Macaca mulatta LMNB2 (Lamin-B2)

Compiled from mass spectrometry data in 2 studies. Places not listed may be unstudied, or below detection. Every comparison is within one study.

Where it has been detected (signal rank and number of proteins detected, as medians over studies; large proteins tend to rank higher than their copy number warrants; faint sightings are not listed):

  ovary; #80 of 4400 (1 study)
  fallopian tube; #120 of 6400 (1 study)
  uterus; #110 of 4800 (1 study)
  spleen; #190 of 6400 (1 study)
  pituitary gland; #260 of 7200 (1 study)
  thymus; #280 of 6800 (1 study)
  lung; #310 of 6200 (1 study)
  thyroid gland; #320 of 5000 (1 study)
  adrenal gland; #410 of 7100 (1 study)
  ileocecum; #410 of 5300 (1 study)
  cecum; #460 of 6500 (1 study)
  carotid artery; #390 of 4500 (1 study)
  stomach; #530 of 6600 (1 study)
  facial skin; #390 of 3400 (1 study)
  duodenum; #560 of 5900 (1 study)
  femoral artery; #440 of 3500 (1 study)
  aortic arch; #530 of 4800 (1 study)
  hypothalamus; #630 of 6100 (1 study)
  kidney; #660 of 5900 (1 study)
  superior temporal gyrus; #680 of 6000 (1 study)
  skin of back; #680 of 5300 (1 study)
  frontal pole; #770 of 6000 (1 study)
  supramarginal gyrus; #810 of 6200 (1 study)
  heart; #600 of 3300 (1 study)
  femoral vein; #710 of 3300 (1 study)
  pancreas; #930 of 5300 (1 study)
  hippocampus; #1100 of 5800 (1 study)
  skeletal muscle; #780 of 2000 (1 study)
  liver; #1400 of 4900 (1 study)

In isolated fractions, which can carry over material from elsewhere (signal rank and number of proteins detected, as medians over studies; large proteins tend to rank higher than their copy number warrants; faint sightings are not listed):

  prefrontal cortex, heat-stable fraction; #320 of 1200 (1 study)